Title: rplU – Large ribosomal subunit protein bL21, Francisella tularensis [A0Q5Q2]

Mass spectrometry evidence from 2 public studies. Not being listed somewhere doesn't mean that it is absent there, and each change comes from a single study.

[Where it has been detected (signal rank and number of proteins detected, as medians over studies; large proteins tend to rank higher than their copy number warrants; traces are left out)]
cultured cells [rank 130 of 1300 (1 study)]

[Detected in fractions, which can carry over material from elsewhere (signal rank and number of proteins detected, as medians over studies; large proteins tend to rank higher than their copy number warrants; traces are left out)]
cultured cells, membranes [rank 180 of 1100 (1 study)]

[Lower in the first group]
lpxD1 null mutant vs wild type, both at 18 °C, in membrane-enriched fraction of Francisella tularensis subsp. novicida U112 cultures: 2.2× (n=3)
lpxD1 null mutant vs wild type, both at 21 °C, in membrane-enriched fraction of Francisella tularensis subsp. novicida U112 cultures: 3.7× (n=3)
lpxD1 null mutant vs wild type, both at 25 °C, in membrane-enriched fraction of Francisella tularensis subsp. novicida U112 cultures: 4.2× (n=3)